**CELE_ZK1055.6 (Protein F37C4.5) in Caenorhabditis elegans [H2KZM0]**

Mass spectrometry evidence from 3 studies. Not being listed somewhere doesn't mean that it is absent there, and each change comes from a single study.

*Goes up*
whole L1 larvae of Caenorhabditis elegans (wild type N2) | UV-B (60 mJ/cm2, 6 h) vs mock treatment | 2.4x (n=5)
whole L1 larvae of Caenorhabditis elegans lin-52(n771) mutants | UV-B (60 mJ/cm2, 6 h) vs mock treatment | 3.5x (n=5)
insoluble protein aggregates from Caenorhabditis elegans | day 6 vs day 0, wild type | 35x (n=3)
whole adult Caenorhabditis elegans worms fed E. coli HT115 | tif-1A RNAi vs control RNAi at adult day 12 | 3.9x (n=5)

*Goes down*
whole adult Caenorhabditis elegans worms fed E. coli HT115 | ncl-1 RNAi vs control RNAi at adult day 2 | 1.8x (n=5)
whole adult Caenorhabditis elegans worms fed E. coli HT115 | ncl-1 RNAi vs control RNAi at adult day 6 | 1.6x (n=5)